Chlamydomonas reinhardtii CHLRE_17g698850v5 – Glycosyl hydrolase family 13 catalytic domain-containing protein

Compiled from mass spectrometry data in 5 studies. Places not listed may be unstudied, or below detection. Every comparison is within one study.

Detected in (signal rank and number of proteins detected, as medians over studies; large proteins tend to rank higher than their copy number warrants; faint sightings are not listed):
- cultured cells: rank 1800 of 6200 (4 studies, 1300 to 2200)

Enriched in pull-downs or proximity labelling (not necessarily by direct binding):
- anti-HA pull-downs of plastid ribosomes (uL5c-HA) from Chlamydomonas reinhardtii CC-1690 cells vs anti-HA pull-downs from Chlamydomonas reinhardtii CC-1690 cells without HA-tagged protein; uL5c-HA pull-down vs untagged control, both after 15 min at 40 °C: quantified only in L5-HA 15 min heat (n=3)
- anti-HA pull-downs of plastid ribosomes (uL5c-HA) from Chlamydomonas reinhardtii CC-1690 cells vs anti-HA pull-downs from Chlamydomonas reinhardtii CC-1690 cells without HA-tagged protein; uL5c-HA pull-down vs untagged control, both after 180 min at 40 °C: quantified only in L5-HA 180 min heat (n=3)